PEBP1 Phosphatidylethanolamine-binding protein 1, Macaca mulatta

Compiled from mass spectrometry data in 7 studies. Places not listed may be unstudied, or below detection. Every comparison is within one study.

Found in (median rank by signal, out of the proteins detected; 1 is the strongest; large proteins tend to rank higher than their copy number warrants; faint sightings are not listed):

primary visual cortex; rank 6 of 1200 (1 study)
entorhinal cortex; rank 8 of 1300 (1 study)
dorsolateral prefrontal cortex; rank 8 of 1100 (1 study)
liver; rank 19 of 4900 (1 study)
pituitary gland; rank 33 of 7200 (1 study)
hypothalamus; rank 32 of 6100 (1 study)
ovary; rank 29 of 4400 (1 study)
frontal pole; rank 35 of 6000 (1 study)
supramarginal gyrus; rank 36 of 6200 (1 study)
adrenal gland; rank 39 of 7100 (1 study)
superior temporal gyrus; rank 36 of 6000 (1 study)
kidney; rank 42 of 5900 (1 study)
fallopian tube; rank 49 of 6400 (1 study)
uterus; rank 58 of 4800 (1 study)
duodenum; rank 66 of 5900 (1 study)
spleen; rank 74 of 6400 (1 study)
thyroid gland; rank 90 of 5000 (1 study)
thymus; rank 110 of 6800 (1 study)
pancreas; rank 120 of 5300 (1 study)
aortic arch; rank 120 of 4800 (1 study)
skin of back; rank 130 of 5300 (1 study)
ileocecum; rank 130 of 5300 (1 study)
lung; rank 160 of 6200 (1 study)
carotid artery; rank 150 of 4500 (1 study)
stomach; rank 180 of 6600 (1 study)
heart; rank 130 of 3300 (1 study)
cecum; rank 200 of 6500 (1 study)
femoral artery; rank 140 of 3500 (1 study)
facial skin; rank 150 of 3400 (1 study)
skeletal muscle; rank 130 of 2000 (1 study)
femoral vein; rank 300 of 3300 (1 study)
seminal plasma; rank 260 of 1600 (1 study)
cerebrospinal fluid; rank 200 of 750 (1 study)

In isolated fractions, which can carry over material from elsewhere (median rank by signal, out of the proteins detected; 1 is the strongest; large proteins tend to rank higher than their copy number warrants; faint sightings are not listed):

prefrontal cortex, heat-stable fraction; rank 42 of 1200 (1 study)
lens nucleus, water-soluble fraction; rank 42 of 180 (1 study)

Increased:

albumin-depleted amniotic fluid from pregnant rhesus macaques | gestation day 135 vs day 85 | 1.4x (n=7)

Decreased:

lens nucleus of female rhesus macaques | water-insoluble vs water-soluble fraction, young | 4.8x (n=4)
lens nucleus of female rhesus macaques | water-insoluble vs water-soluble fraction, old | 3.7x (n=4)